== ugt-48 (Putative UDP-glucuronosyltransferase ugt-48), Caenorhabditis elegans [Q18081] ==

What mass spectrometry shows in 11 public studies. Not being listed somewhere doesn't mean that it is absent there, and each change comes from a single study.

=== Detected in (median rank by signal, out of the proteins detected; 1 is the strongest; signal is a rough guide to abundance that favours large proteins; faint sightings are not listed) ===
  intestine: no. 1400 of 2100 (1 study)
  whole body: no. 2800 of 5200 (5 studies, 1900 to 3900)
  L4 larva: no. 3200 of 6000 (1 study)
  young adult: no. 3000 of 5200 (2 studies, 2800 to 3300)

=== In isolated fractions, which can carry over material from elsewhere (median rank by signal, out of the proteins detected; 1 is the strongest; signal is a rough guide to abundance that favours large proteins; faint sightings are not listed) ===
  L4 larva, mitochondria: no. 900 of 5900 (1 study)

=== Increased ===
  whole daf-2(e1370) mutant Caenorhabditis elegans larvae | L3 larvae (exiting dauer) vs dauer larvae | quantified only in L3 larva (n=3)
  young adult Caenorhabditis elegans worms | vhl-1(ok161) mutant vs wild type | 4.9-fold (n=3)

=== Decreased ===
  whole wild-type Caenorhabditis elegans worms grown on E. coli | metformin (100 mM) vs untreated, in wild-type worms | 1.7-fold (n=3)

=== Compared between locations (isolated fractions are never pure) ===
  Caenorhabditis elegans | gonad vs intestine, single-worm tissue | quantified only in intestine, 1 worm (n=6)
  Caenorhabditis elegans | gonad vs intestine, tissue pooled from five worms | quantified only in intestine, 5 worms (n=4)
  Caenorhabditis elegans | gonad vs intestine | quantified only in intestine (n=3)